**Plasmodium falciparum Alpha/beta hydrolase fold domain containing protein, putative (PF3D7_1120400)**

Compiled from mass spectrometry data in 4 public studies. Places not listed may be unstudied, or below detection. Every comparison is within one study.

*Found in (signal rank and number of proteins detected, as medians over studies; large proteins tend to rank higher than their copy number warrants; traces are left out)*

• asexual blood stage (Plasmodium falciparum with Homo sapiens) — no. 1700 of 5900 (1 study)
• cultured cells — no. 1600 of 3800 (2 studies, 790 to 2400)
• gametocytes — no. 2200 of 4300 (1 study)

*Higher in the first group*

• Plasmodium falciparum parasites in cultured human red blood cells, whole cell lysate | GID2 knockout vs wild type | 1.5x (n=5)

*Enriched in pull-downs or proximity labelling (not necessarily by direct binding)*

• streptavidin pull-downs from Plasmodium falciparum 3D7 parasite lysates | JB-159 probe pull-down vs DMSO without probe | 13x (n=3)